# Escherichia coli lpoB (Penicillin-binding protein activator LpoB)

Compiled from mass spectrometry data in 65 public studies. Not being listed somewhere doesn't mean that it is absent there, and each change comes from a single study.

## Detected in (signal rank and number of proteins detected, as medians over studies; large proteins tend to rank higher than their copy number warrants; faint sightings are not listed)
cultured cells (Escherichia coli with Piromyces finnis) [rank 580 of 1600 (1 study)]
cultured cells [rank 770 of 1800 (50 studies, middle half 550 to 950)]
adhered cells [rank 580 of 1000 (1 study)]
cultured cells (Escherichia coli with Escherichia phage hildybeyeler) [rank 900 of 2400 (1 study)]
biofilm [rank 930 of 2100 (2 studies, 640 to 1200)]
cultured cells (Escherichia coli with Eggerthella lenta) [rank 880 of 1300 (1 study)]
cultured cells (Escherichia coli with Escherichia virus T7) [rank 1600 of 2700 (1 study)]

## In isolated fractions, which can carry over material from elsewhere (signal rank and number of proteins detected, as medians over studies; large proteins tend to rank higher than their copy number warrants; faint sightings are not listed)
cultured cells, outer membrane [rank 75 of 400 (1 study)]
cultured cells, extracellular vesicles [rank 100 of 660 (2 studies, 91 to 110)]
cultured cells, membrane vesicles, gradient fraction 10 [rank 180 of 1100 (1 study)]
cultured cells, membrane vesicles [rank 230 of 1500 (1 study)]
cultured cells, insoluble fraction [rank 270 of 2000 (2 studies, 250 to 290)]
cultured cells, Tris/Triton X-100-soluble fraction [rank 190 of 820 (1 study)]
cultured cells, cell surface [rank 180 of 700 (1 study)]
cultured cells, membrane vesicles, gradient fraction 8 [rank 330 of 2000 (1 study)]
cultured cells, membrane vesicles, gradient fraction 11 [rank 370 of 1900 (1 study)]
cultured cells, membranes [rank 380 of 1600 (2 studies, 220 to 530)]
cultured cells, membrane vesicles, gradient fraction 7 [rank 430 of 2000 (1 study)]
cultured cells, membrane vesicles, gradient fraction 6 [rank 520 of 2000 (1 study)]

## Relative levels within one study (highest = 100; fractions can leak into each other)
fractions of cultured cells: membrane vesicles 100, membrane vesicles, gradient fraction 10 95, membrane vesicles, gradient fraction 8 84, membrane vesicles, gradient fraction 11 68, down to membrane vesicles, gradient fraction 2 18
fractions of cultured cells: Tris/Triton X-100-soluble fraction 100, Tris/SDS-soluble fraction 10

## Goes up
Escherichia coli K-12 DH5α cells grown in M9LB medium | exponential phase vs lag phase | 1.3-fold (n=3)
Escherichia coli K-12 DH5α cells grown in M9LB medium | early stationary phase vs exponential phase | 1.4-fold (n=3)
engineered formatotrophic Escherichia coli K4 strains | evolved K4Me2 vs K4e parental strain | 1.8-fold (n=3)

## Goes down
Escherichia coli W3110 Δrha cells carrying a rhamnose-inducible expression vector, grown in LB | periplasmic hGH production (OmpA signal peptide) vs empty vector | 2.1-fold (n=3)
Escherichia coli K-12 MG1655 cells grown in MOPS glucose minimal medium | aerobic vs anaerobic growth, wild type | 1.7-fold (n=3)
Escherichia coli K-12 cells growing in LB | 90 min outgrowth vs stationary phase (0 min) | 3.5-fold (n=2)
Escherichia coli K-12 MG1655 cells grown in Gutnick minimal medium and nitrogen-starved for 24 h | hfq deletion vs wild type | 1.4-fold (n=3)
Escherichia coli ATCC 25922 grown to early stationary phase in Mueller-Hinton broth | nitroxoline-resistant mutant M1 vs wild type | 2-fold (n=4)
Escherichia coli K-12 MG1655 cultures | lon E240K suppressor vs rnpA49 parent, both at 30 C | 1.6-fold (n=2)
Escherichia coli K-12 MG1655 cultures | 5x rnpA49 amplification vs rnpA49 parent, both at 30 C | 1.7-fold (n=2)
Escherichia coli K-12 MG1655 cultures | 5x rnpA49 amplification vs rnpA49 parent, both at 40 C | 1.4-fold (n=2)
soluble fraction of E. coli delta metC cells grown in minimal medium to stationary phase | Resc4 expression vs natural metC expression | 1.6-fold (n=3)

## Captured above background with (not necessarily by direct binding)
pull-downs from Escherichia coli MG1655 lysate with immobilized DXPS-ABP 1 adducts | DXPS-ABP 1 adduct pull-down vs biotin control | 2.7-fold (n=3, technical repeats)

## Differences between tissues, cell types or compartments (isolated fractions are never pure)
Escherichia coli K-12 MG1655 cells grown in LB to early stationary phase | Tris/Triton X-100-soluble fraction vs Tris-soluble fraction | quantified only in Triton-soluble (n=3)
Escherichia coli cultured cells | outer membrane vesicles vs parent whole bacteria | 23-fold higher (n=3)